Secretome of the white-rot fungus Abortiporus biennis LGAM 436 grown on glucose (rows 1–362 of 1088)

Abortiporus biennis is a white-rot basidiomycete, a wood-decaying fungus that secretes oxidative enzymes such as laccases and peroxidases together with carbohydrate-degrading hydrolases. This strain was grown for 20 days on a solidified minimal medium with glucose as the carbon source, as the control in a study of polystyrene breakdown. Secreted proteins were recovered by rehydrating the medium in buffer, filter-sterilizing and freeze-drying it.

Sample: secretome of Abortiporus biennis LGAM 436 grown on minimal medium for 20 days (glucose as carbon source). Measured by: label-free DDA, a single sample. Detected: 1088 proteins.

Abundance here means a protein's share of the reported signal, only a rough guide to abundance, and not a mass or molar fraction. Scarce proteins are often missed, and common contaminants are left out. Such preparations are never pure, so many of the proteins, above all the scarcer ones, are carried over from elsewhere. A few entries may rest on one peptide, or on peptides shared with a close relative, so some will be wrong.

ABKN59_006095-R1 – RlpA-like domain superfamily protein; 9.6%
ABKN59_008740-R1 – Glycosyl Hydrolase Family 16; 4.7%
ABKN59_004558-R1 – Ricin B-like lectin; 4.7%
ABKN59_002192-R1; 3.2%
ABKN59_002928-R1; 1.4%
ABKN59_005545-R1 – Exoglucanase 1; 1.3%
ABKN59_005988-R1 – Glycoside hydrolase family 16 protein; 0.93%
ABKN59_002338-R1 – cerato-platanin family protein; 0.91%
ABKN59_005157-R1 – Alpha-galactosidase; 0.87%
ABKN59_009250-R1 – Glycosyl Hydrolase Family 16; 0.83%
ABKN59_008867-R1 – Uncharacterized protein; 0.82%
ABKN59_009678-R1 – NADP-dependent oxidoreductase domain superfamily protein; 0.77%
ABKN59_008458-R1 – Glucoamylase; 0.74%
ABKN59_004302-R1 – Uncharacterized protein; 0.73%
ABKN59_004780-R1 – alpha-1,2-Mannosidase; 0.73%
ABKN59_009684-R1 – Glycoside hydrolase family 55 protein; 0.67%
ABKN59_008343-R1 – Uncharacterized protein; 0.66%
ABKN59_003859-R1 – Yeast cell wall synthesis Kre9/Knh1; 0.64%
ABKN59_000927-R1 – Cupredoxin; 0.57%
ABKN59_001861-R1; 0.55%
ABKN59_002117-R1 – Uncharacterized protein; 0.54%
ABKN59_004358-R1 – glycosyl hydrolase 28 family protein; 0.51%
ABKN59_003995-R1 – Uncharacterized protein; 0.5%
ABKN59_004997-R1 – peptidase S28 family protein; 0.49%
ABKN59_011885-R1 – Peptidase inhibitor I66; 0.48%
ABKN59_001499-R1 – Uncharacterized protein; 0.47%
ABKN59_009510-R1 – glycosyl hydrolase 3 family protein; 0.45%
ABKN59_008982-R1 – Superoxide dismutase; 0.45%
ABKN59_001404-R1 – Tripeptidyl-peptidase I and related peptidase; 0.45%
ABKN59_005672-R1 – Dimeric alpha-beta barrel; 0.43%
ABKN59_010128-R1 – peptidase S10 family protein; 0.43%
ABKN59_004216-R1 – Uncharacterized protein; 0.42%
ABKN59_001773-R1 – Peroxidase; 0.41%
ABKN59_006735-R2 – glycosyl hydrolase 28 family protein; 0.39%
ABKN59_009849-R1 – Polyporopepsin; 0.39%
ABKN59_002796-R2; 0.37%
ABKN59_009957-R1 – Macrofage activating glycoprotein; 0.37%
ABKN59_011711-R1 – GPI-anchored Adhesion Regulator; 0.37%
ABKN59_002146-R1 – Uncharacterized protein; 0.37%
ABKN59_003699-R1 – Amidase signature (AS) superfamily protein; 0.37%
ABKN59_008631-R1 – Uncharacterized protein; 0.36%
ABKN59_006485-R1 – Phytase-like domain-containing protein; 0.36%
ABKN59_002015-R1 – Laccase; 0.36%
ABKN59_008633-R1 – Uncharacterized protein; 0.35%
ABKN59_007758-R1; 0.35%
ABKN59_006941-R1 – Histidine phosphatase superfamily protein; 0.34%
ABKN59_010523-R1 – Vacuolar Protein Sorting-Associated; 0.33%
ABKN59_010241-R1 – Superfamily of unknown function DUF427; 0.33%
ABKN59_011409-R1 – La domain containing protein; 0.32%
ABKN59_010495-R1 – NADH-ubiquinone oxidoreductase 20 subunit; 0.32%
ABKN59_002726-R1 – WD repeat RBAP46/RBAP48/MSI1; 0.31%
ABKN59_010129-R2 – Carboxypeptidase; 0.31%
ABKN59_005119-R1 – Guanine nucleotide-binding protein subunit alpha; 0.3%
ABKN59_009744-R1; 0.3%
ABKN59_003188-R1 – Uncharacterized protein; 0.29%
ABKN59_002510-R1 – Glycoside hydrolase family 55 protein; 0.29%
ABKN59_001403-R1 – Tripeptidyl-peptidase I and related peptidase; 0.27%
ABKN59_010473-R1 – Peptidase inhibitor I66; 0.27%
ABKN59_009787-R1 – glycosyl hydrolase 28 family protein; 0.27%
ABKN59_008776-R1 – glycosyl hydrolase 18 family protein; 0.27%
ABKN59_005168-R1 – Peptide hydrolase; 0.26%
ABKN59_002381-R1 – glycosyl hydrolase 18 family protein; 0.26%
ABKN59_008898-R1 – Galactose oxidase; 0.25%
ABKN59_009771-R1 – Histone H3.2; 0.25%
ABKN59_010569-R1 – Beta-mannosidase A; 0.25%
ABKN59_006303-R1; 0.25%
ABKN59_002835-R1 – glycosyl hydrolase 35 family protein; 0.24%
ABKN59_006954-R1 – pectinesterase family protein; 0.24%
ABKN59_011302-R1 – Uncharacterized protein; 0.24%
ABKN59_000195-R1 – Alkali-sensitive linkage protein; 0.23%
ABKN59_011651-R1 – Trehalase; 0.23%
ABKN59_007969-R1 – Macrofage activating glyco protein; 0.23%
ABKN59_009210-R1 – Phosphotransferase; 0.22%
ABKN59_008390-R2 – Histidine Acid Phosphatase; 0.22%
ABKN59_009887-R1 – Carboxylic ester hydrolase; 0.22%
ABKN59_003038-R1 – Six-hairpin glycosidase-like superfamily protein; 0.22%
ABKN59_008188-R1 – Secondary metabolite-associated S41A peptidase; 0.22%
ABKN59_007638-R1 – Galactose oxidase-like Early set domain-containing protein; 0.22%
ABKN59_006826-R1 – glycosyl hydrolase 18 family protein; 0.21%
ABKN59_002917-R1 – NADH-ubiquinone oxidoreductase subunit; 0.21%
ABKN59_011145-R1; 0.21%
ABKN59_001027-R1 – Small ribosomal subunit protein eS27; 0.21%
ABKN59_010982-R1 – alpha-L-rhamnosidase; 0.21%
ABKN59_009898-R1 – Plant Cell Wall Expansin; 0.21%
ABKN59_011289-R1 – Carbonic anhydrase; 0.2%
ABKN59_006152-R1 – Aldo-keto reductase; 0.2%
ABKN59_004278-R1 – Secondary metabolite-associated S41A peptidase; 0.2%
ABKN59_004753-R1 – Amidase signature (AS) superfamily protein; 0.2%
ABKN59_007196-R1 – Cysteine synthase 1; 0.2%
ABKN59_004847-R1 – Alpha-amylase; 0.19%
ABKN59_008623-R1 – Cupin domain of unknown function DUF985; 0.19%
ABKN59_005691-R1 – Alkaline protease 1; 0.19%
ABKN59_009329-R1 – cerato-platanin family protein; 0.19%
ABKN59_010671-R1 – CAND family protein; 0.19%
ABKN59_005613-R1 – oxygen-dependent FAD-linked oxidoreductase family protein; 0.19%
ABKN59_006326-R1 – RmlC-like cupin domain superfamily protein; 0.18%
ABKN59_010770-R1 – Uncharacterized protein; 0.18%
ABKN59_001556-R1 – alpha-IPM synthase/homocitrate synthase family protein; 0.18%
ABKN59_008508-R1 – secreted metalloproteinase M35; 0.18%
ABKN59_009366-R1; 0.18%
ABKN59_004680-R1 – Clathrin heavy chain; 0.18%
ABKN59_000463-R1 – peptidase A1 family protein; 0.18%
ABKN59_007069-R1 – NADH dehydrogenase [ubiquinone] 1 alpha subcomplex subunit 13; 0.18%
ABKN59_000677-R1 – enoyl-CoA hydratase/isomerase family protein; 0.17%
ABKN59_009991-R1 – Glycogen [starch] synthase; 0.17%
ABKN59_010144-R1 – Mitochondrial Processing Peptidase/Ubiquinol-cytochrome c Reductase Complex; 0.17%
ABKN59_010472-R1 – Peptidase inhibitor I66; 0.16%
ABKN59_003869-R1 – Carboxylic ester hydrolase; 0.16%
ABKN59_002539-R1 – Uncharacterized protein; 0.16%
ABKN59_003844-R1 – Cytochrome b-c1 complex subunit 8; 0.16%
ABKN59_008570-R1 – Beta-glucuronidase C-terminal domain-containing protein; 0.16%
ABKN59_000066-R1 – Uncharacterized protein; 0.16%
ABKN59_008086-R1 – Osmotin/thaumatin-like superfamily protein; 0.16%
ABKN59_008332-R1 – glycosyl hydrolase 31 family protein; 0.16%
ABKN59_001607-R1 – glycosyl hydrolase 18 family protein; 0.15%
ABKN59_002759-R1 – TCP-1 chaperonin family protein; 0.15%
ABKN59_001779-R1 – alpha-1,2-Mannosidase; 0.15%
ABKN59_006953-R1 – pectinesterase family protein; 0.15%
ABKN59_006521-R1 – SurE nucleotidase family protein; 0.15%
ABKN59_007749-R1 – Uncharacterized protein; 0.15%
ABKN59_010934-R1 – Peptide-N(4)-(N-acetyl-beta-glucosaminyl)asparagine amidase; 0.15%
ABKN59_003670-R1 – glycosyl hydrolase 31 family protein; 0.15%
ABKN59_010094-R1 – RlpA-like domain superfamily protein; 0.15%
ABKN59_007805-R1 – glycosyl hydrolase 18 family protein; 0.15%
ABKN59_005420-R1 – peptidase A1 family protein; 0.15%
ABKN59_011812-R1 – NADP-dependent oxidoreductase domain superfamily protein; 0.14%
ABKN59_008025-R1 – Laccase; 0.14%
ABKN59_006891-R1 – Tripeptidyl-peptidase I and related peptidase; 0.14%
ABKN59_004915-R1 – Endo-beta-1,4-glucanase D; 0.14%
ABKN59_003172-R1 – FAD/NAD(P)-binding domain superfamily protein; 0.14%
ABKN59_006592-R1 – aldehyde dehydrogenase family protein; 0.14%
ABKN59_006770-R1 – ATP synthase subunit f, mitochondrial; 0.14%
ABKN59_010385-R1 – MIF family protein; 0.14%
ABKN59_001069-R1 – 1,3-beta-glucanosyltransferase; 0.14%
ABKN59_002210-R1 – glycosyl hydrolase 51 family protein; 0.14%
ABKN59_004616-R1 – peptidase S9C family protein; 0.14%
ABKN59_003271-R1 – Small COPII coat GTPase SAR1; 0.14%
ABKN59_010012-R1 – Beta-xylanase; 0.14%
ABKN59_006096-R1 – Plant Cell Wall Expansin; 0.14%
ABKN59_008084-R1 – Osmotin/thaumatin-like superfamily protein; 0.13%
ABKN59_005595-R1 – oxygen-dependent FAD-linked oxidoreductase family protein; 0.13%
ABKN59_007694-R1 – Uncharacterized protein; 0.13%
ABKN59_006637-R1 – Beta-hexosaminidase; 0.13%
ABKN59_005945-R1 – allantoicase family protein; 0.13%
ABKN59_008444-R1 – GDSL lipase Rv0518-like protein; 0.13%
ABKN59_002258-R1 – translation initiation factor 3 subunit I; 0.13%
ABKN59_004971-R1 – SMP-30/Gluconolactonase/LRE-like region domain-containing protein; 0.13%
ABKN59_000527-R1; 0.13%
ABKN59_011991-R1 – Proliferating cell nuclear antigen; 0.13%
ABKN59_005804-R1 – DAMOX/DASOX family protein; 0.12%
ABKN59_000261-R1 – class-III pyridoxal-phosphate-dependent aminotransferase family protein; 0.12%
ABKN59_006512-R1 – Alkali-sensitive linkage protein; 0.12%
ABKN59_011917-R1 – glycosyl hydrolase 15 family protein; 0.12%
ABKN59_003366-R1 – glycosyl hydrolase 43 family protein; 0.12%
ABKN59_002546-R1 – peptidase M24 family protein; 0.12%
ABKN59_011996-R1 – Probable glucan endo-1,3-beta-glucosidase eglC; 0.12%
ABKN59_010179-R1 – Dipeptidase; 0.12%
ABKN59_006483-R1 – ribosomal protein eL38 family protein; 0.12%
ABKN59_001345-R1 – Ribosomal-protein N-acetyltransferase; 0.11%
ABKN59_002033-R1; 0.11%
ABKN59_005542-R1 – WD40/YVTN repeat-like-containing domain superfamily protein; 0.11%
ABKN59_008000-R1; 0.11%
ABKN59_007690-R1; 0.11%
ABKN59_009428-R1 – Lysophospholipase; 0.11%
ABKN59_007251-R1 – Calcineurin-like phosphoesterase domain-containing protein; 0.11%
ABKN59_006675-R1 – Phosphoenolpyruvate carboxykinase (ATP); 0.11%
ABKN59_003359-R1 – metallo-beta-lactamase superfamily protein; 0.11%
ABKN59_004425-R1 – Carboxylic ester hydrolase; 0.11%
ABKN59_007096-R1 – glycosyl hydrolase 12 (cellulase H) family protein; 0.1%
ABKN59_005062-R1 – Autophagy-related protein 27; 0.1%
ABKN59_008027-R1 – GMC oxidoreductase family protein; 0.1%
ABKN59_002617-R1 – Pyruvate decarboxylase; 0.1%
ABKN59_002460-R1 – FBPase class 1 family protein; 0.1%
ABKN59_010123-R1 – Histone H4; 0.1%
ABKN59_005070-R1; 0.099%
ABKN59_003949-R1 – glucan 1,3-beta-glucosidase; 0.098%
ABKN59_007292-R1 – Plant UDP-glycosyltransferase; 0.098%
ABKN59_006106-R1 – Uncharacterized protein; 0.097%
ABKN59_008793-R1 – Carboxypeptidase; 0.097%
ABKN59_005975-R1 – Carbohydrate-binding module family 19 domain-containing protein; 0.096%
ABKN59_008153-R1 – universal ribosomal protein uL22 family protein; 0.096%
ABKN59_006630-R1 – GH16 domain-containing protein; 0.096%
ABKN59_004774-R1 – Uncharacterized protein; 0.095%
ABKN59_011575-R1 – NAD(P)-dependent Metabolic Enzyme; 0.093%
ABKN59_002218-R1 – glycosyl hydrolase 3 family protein; 0.092%
ABKN59_004754-R1 – Amidase signature (AS) superfamily protein; 0.092%
ABKN59_002881-R1; 0.091%
ABKN59_002933-R1 – Peptidase S8 propeptide/proteinase inhibitor I9 superfamily protein; 0.09%
ABKN59_006640-R1 – Beta-hexosaminidase; 0.09%
ABKN59_004647-R1 – glycosyl hydrolase 30 family protein; 0.089%
ABKN59_005608-R2 – oxygen-dependent FAD-linked oxidoreductase family protein; 0.089%
ABKN59_009463-R1 – Uncharacterized protein; 0.089%
ABKN59_001032-R2 – Succinate--CoA ligase; 0.088%
ABKN59_007659-R1 – NAD(P)-dependent Metabolic Enzyme; 0.088%
ABKN59_007691-R1 – Acid phosphatase; 0.088%
ABKN59_007128-R1 – HNH endonuclease; 0.088%
ABKN59_010825-R1 – Thioredoxin; 0.087%
ABKN59_001618-R1 – peptidase A1 family protein; 0.087%
ABKN59_011022-R1 – GMC oxidoreductase family protein; 0.086%
ABKN59_004856-R1 – SKN1/KRE6 family protein; 0.086%
ABKN59_006181-R1 – TCP-1 chaperonin family protein; 0.085%
ABKN59_009218-R1 – major facilitator superfamily protein; 0.085%
ABKN59_008728-R1 – DNA2/NAM7 helicase family protein; 0.084%
ABKN59_007566-R1 – Uncharacterized protein; 0.084%
ABKN59_006110-R1 – Enolase; 0.084%
ABKN59_001702-R1; 0.083%
ABKN59_000579-R1 – GILT family protein; 0.083%
ABKN59_009856-R1 – peptidase S28 family protein; 0.082%
ABKN59_004036-R1 – Extracellular metalloproteinase; 0.081%
ABKN59_007487-R1; 0.081%
ABKN59_011041-R1 – V-type proton ATPase subunit a; 0.081%
ABKN59_005056-R1 – major facilitator superfamily protein; 0.08%
ABKN59_004645-R1 – short-chain dehydrogenases/reductases (SDR) family protein; 0.08%
ABKN59_001854-R1 – Elongation factor Tu; 0.08%
ABKN59_002472-R1 – P-loop containing nucleoside triphosphate hydrolase; 0.08%
ABKN59_000915-R1 – peptidase M1 family protein; 0.08%
ABKN59_008061-R1 – Adenosine kinase; 0.08%
ABKN59_001621-R1; 0.08%
ABKN59_003991-R1 – acyl-CoA dehydrogenase family protein; 0.08%
ABKN59_006946-R1 – Quinone oxidoreductase PIG3; 0.079%
ABKN59_008311-R1 – Sulphide quinone-reductase; 0.079%
ABKN59_001494-R1 – SGNH hydrolase superfamily protein; 0.078%
ABKN59_005854-R1 – 26S proteasome regulatory subunit 7; 0.078%
ABKN59_008029-R1 – Laccase; 0.077%
ABKN59_006465-R1 – alcohol dehydrogenase; 0.077%
ABKN59_005528-R1 – Small ribosomal subunit protein uS11; 0.077%
ABKN59_008344-R1 – Uncharacterized protein; 0.077%
ABKN59_008930-R1 – Galactose mutarotase-like protein; 0.076%
ABKN59_009347-R1 – Appressorial penetration-associated; 0.076%
ABKN59_010231-R1; 0.075%
ABKN59_011010-R1 – AB hydrolase superfamily protein; 0.075%
ABKN59_001162-R1 – WD40/YVTN repeat-like-containing domain superfamily protein; 0.075%
ABKN59_006585-R1 – Carboxypeptidase; 0.075%
ABKN59_005394-R1 – class-III pyridoxal-phosphate-dependent aminotransferase family protein; 0.074%
ABKN59_010978-R1; 0.073%
ABKN59_011724-R1 – peptidase A1 family protein; 0.073%
ABKN59_007647-R1 – Metallo-dependent phosphatase-like protein; 0.073%
ABKN59_001413-R1 – glycosyl hydrolase 3 family protein; 0.073%
ABKN59_003126-R1 – flavoprotein pyridine nucleotide cytochrome reductase family protein; 0.073%
ABKN59_005172-R1 – Lysozyme; 0.072%
ABKN59_005633-R1 – Delta-1-pyrroline-5-carboxylate dehydrogenase; 0.072%
ABKN59_005398-R1 – Extracellular metalloproteinase; 0.071%
ABKN59_009370-R1 – Polysaccharide lyase 14; 0.071%
ABKN59_010389-R1 – Glutathione reductase; 0.071%
ABKN59_008800-R1 – Endoglucanase V-like protein; 0.071%
ABKN59_005568-R1; 0.07%
ABKN59_003981-R1 – 26S proteasome regulatory subunit Rpn7/COP9 signalosome complex subunit 1; 0.07%
ABKN59_002048-R1 – Beta-galactosidase; 0.07%
ABKN59_002118-R1 – Glycoside hydrolase superfamily protein; 0.07%
ABKN59_007971-R1 – Uncharacterized protein; 0.07%
ABKN59_004747-R1 – Exoglucanase 1; 0.07%
ABKN59_004736-R1 – Uncharacterized protein; 0.07%
ABKN59_001270-R1 – GST N-terminal domain-containing protein; 0.07%
ABKN59_009851-R1 – Uncharacterized protein; 0.069%
ABKN59_003706-R1 – COP9 signalosome complex subunit 3; 0.069%
ABKN59_007559-R1 – Superoxide dismutase; 0.069%
ABKN59_003226-R1 – Class II aldolase/adducin N-terminal domain superfamily protein; 0.069%
ABKN59_009972-R1; 0.069%
ABKN59_000080-R2 – RNA-binding motif; 0.068%
ABKN59_004426-R1 – Gylcosyl hydrolase 115 C-terminal domain-containing protein; 0.068%
ABKN59_007183-R1 – Signal peptidase subunit 3; 0.067%
ABKN59_004374-R1 – ribosomal protein eL31 family protein; 0.067%
ABKN59_007852-R1; 0.067%
ABKN59_000786-R1 – Guanyl-specific ribonuclease N1/T1; 0.067%
ABKN59_005909-R1 – Gfo/Idh/MocA domain-containing protein; 0.067%
ABKN59_004633-R1 – Cell wall mannoprotein; 0.067%
ABKN59_002159-R1 – TCP-1 chaperonin family protein; 0.067%
ABKN59_006830-R1 – Catalase; 0.066%
ABKN59_005876-R1 – PITHD1 family protein; 0.066%
ABKN59_005199-R1 – Glycosyl Hydrolase Family 16; 0.066%
ABKN59_004188-R1 – Imidazoleglycerol-phosphate dehydratase; 0.066%
ABKN59_006768-R1 – NAD(P)-binding domain superfamily protein; 0.065%
ABKN59_005214-R1 – Uncharacterized protein; 0.064%
ABKN59_006003-R1 – ATP-dependent RNA helicase SUB2; 0.063%
ABKN59_011064-R1 – Beta-glucosidase 1A; 0.063%
ABKN59_011718-R1 – AB hydrolase superfamily protein; 0.063%
ABKN59_009503-R1 – FAD/NAD(P)-binding domain superfamily protein; 0.061%
ABKN59_006504-R1 – oxygen-dependent FAD-linked oxidoreductase family protein; 0.061%
ABKN59_002560-R1 – glycosyl hydrolase 5 (cellulase A) family protein; 0.061%
ABKN59_011516-R1 – Pectate lyase; 0.061%
ABKN59_011734-R1 – Uncharacterized protein; 0.061%
ABKN59_004405-R1 – glycosyl hydrolase 28 family protein; 0.06%
ABKN59_004281-R1 – DUF5077 domain-containing protein; 0.06%
ABKN59_005523-R1 – Uncharacterized protein; 0.06%
ABKN59_007693-R1 – Uncharacterized protein; 0.06%
ABKN59_011842-R1; 0.06%
ABKN59_003708-R1 – Glucose-6-phosphate isomerase; 0.06%
ABKN59_001340-R1 – cerato-platanin family protein; 0.059%
ABKN59_004428-R1 – Glycoside hydrolase family 2 catalytic domain-containing protein; 0.059%
ABKN59_001917-R1 – SKN1/KRE6 family protein; 0.059%
ABKN59_001262-R1 – Small ribosomal subunit protein uS17B; 0.059%
ABKN59_011408-R1 – Plant cell wall deacetylase/carbohydrate esterase; 0.058%
ABKN59_010105-R1 – saccharopine dehydrogenase family protein; 0.058%
ABKN59_005639-R1 – Uncharacterized protein; 0.058%
ABKN59_001865-R1 – Phosphatidylglycerol/phosphatidylinositol transfer protein; 0.058%
ABKN59_002454-R1 – Heat shock protein HSS1; 0.058%
ABKN59_001379-R1; 0.057%
ABKN59_003463-R1 – glycosyl hydrolase 5 (cellulase A) family protein; 0.057%
ABKN59_004590-R1 – AAA ATPase family protein; 0.057%
ABKN59_010438-R1 – peptidase A1 family protein; 0.056%
ABKN59_005483-R1 – Very-long-chain 3-oxoacyl-CoA reductase; 0.056%
ABKN59_007084-R1 – Uncharacterized protein; 0.056%
ABKN59_005558-R1 – NADP-dependent oxidoreductase domain superfamily protein; 0.056%
ABKN59_000019-R1 – Actin-1; 0.056%
ABKN59_008585-R1 – J-protein Zuotin/DnaJC2; 0.056%
ABKN59_007770-R1 – Glucanase; 0.055%
ABKN59_001232-R1 – glycosyl hydrolase 5 (cellulase A) family protein; 0.055%
ABKN59_003937-R1; 0.055%
ABKN59_006194-R1 – DHH phosphoesterase superfamily protein; 0.055%
ABKN59_004513-R1 – GTP-binding nuclear protein spi1; 0.055%
ABKN59_008487-R1 – Inorganic pyrophosphatase; 0.055%
ABKN59_002093-R1 – palmitoyl-protein thioesterase family protein; 0.055%
ABKN59_011168-R1 – Small nuclear ribonucleoprotein Sm D3; 0.054%
ABKN59_001783-R1 – Endo-beta-1,4-glucanase D; 0.054%
ABKN59_000138-R1 – peroxiredoxin family protein; 0.054%
ABKN59_005049-R3 – Carboxylic ester hydrolase; 0.054%
ABKN59_011534-R1 – class-I pyridine nucleotide-disulfide oxidoreductase family protein; 0.054%
ABKN59_011335-R1; 0.054%
ABKN59_010741-R1 – Uncharacterized protein; 0.054%
ABKN59_007602-R1; 0.053%
ABKN59_002311-R1 – Porin domain superfamily protein; 0.053%
ABKN59_010794-R1; 0.053%
ABKN59_006967-R1 – Concanavalin A-like lectin/glucanase domain superfamily protein; 0.053%
ABKN59_008727-R1 – DUF5077 domain-containing protein; 0.053%
ABKN59_006350-R1 – Cyanate hydratase; 0.053%
ABKN59_001753-R1 – peptidase M20A family protein; 0.053%
ABKN59_005069-R1; 0.053%
ABKN59_008050-R1 – Small ribosomal subunit protein uS4B; 0.052%
ABKN59_001899-R1; 0.052%
ABKN59_004587-R1 – Carboxylic ester hydrolase; 0.051%
ABKN59_007681-R1 – T-complex protein 1 subunit epsilon; 0.051%
ABKN59_009818-R1 – glycosyl hydrolase 18 family protein; 0.051%
ABKN59_011680-R1 – Carboxypeptidase; 0.051%
ABKN59_004617-R1 – peptidase S9C family protein; 0.05%
ABKN59_007366-R1 – peptidase S33 family protein; 0.05%
ABKN59_003365-R1 – Probable pyridoxal 5'-phosphate synthase subunit PDX1; 0.05%
ABKN59_009465-R1 – histidine acid phosphatase family protein; 0.05%
ABKN59_000766-R1 – dermatan-sulfate isomerase family protein; 0.05%
ABKN59_011581-R1 – Peptide-N(4)-(N-acetyl-beta-glucosaminyl)asparagine amidase; 0.05%
ABKN59_010946-R1 – AB hydrolase superfamily protein; 0.05%
ABKN59_006734-R1 – Carbohydrate Esterase 4; 0.05%
ABKN59_000065-R1; 0.049%
ABKN59_009084-R1 – Glucanase; 0.049%
ABKN59_008058-R1 – Uncharacterized protein; 0.049%
ABKN59_006049-R1 – major facilitator superfamily protein; 0.049%
ABKN59_000848-R1 – D-isomer specific 2-hydroxyacid dehydrogenase family protein; 0.049%
ABKN59_002292-R1 – SKN1/KRE6 family protein; 0.049%
ABKN59_000187-R1 – Metal-independent alpha-mannosidase; 0.049%
ABKN59_005882-R1 – peptidase M20A family protein; 0.049%
ABKN59_005683-R1 – Acetamidase/formamidase family protein; 0.049%
ABKN59_000012-R1 – Beta-xylanase; 0.049%
ABKN59_002622-R1 – PP2C family protein; 0.049%
ABKN59_001303-R1 – Thioredoxin-like fold domain-containing protein; 0.048%
ABKN59_008583-R1 – Electron transfer flavoprotein-ubiquinone oxidoreductase; 0.048%
ABKN59_003513-R1 – Serine/threonine-protein phosphatase 2B catalytic subunit A1; 0.048%
ABKN59_008603-R1 – peptidase M20A family protein; 0.048%
ABKN59_009001-R1 – Inactive metallocarboxypeptidase ECM14; 0.048%
ABKN59_010449-R1; 0.048%
ABKN59_000968-R1 – Prohibitin; 0.047%
ABKN59_009814-R1; 0.047%
ABKN59_010097-R1 – FAD/NAD(P)-binding domain superfamily protein; 0.047%
ABKN59_004464-R1 – SGNH hydrolase superfamily protein; 0.047%

The most abundant proteins are typical extracellular fungal enzymes and cell-wall proteins: several glycoside hydrolase family 16 glucanases, an exoglucanase, glucoamylase, alpha-galactosidase, GH28 pectinases, secreted peptidases and a cerato-platanin. A laccase and a peroxidase are detected, though not among the top few, as expected on glucose without a lignin-type inducer. Some intracellular proteins, such as a ribosomal protein uL22 and a small nuclear ribonucleoprotein Sm D3, also appear and probably reflect cell lysis over the long culture. Values are each protein's share of the sample's total intensity, not absolute amounts.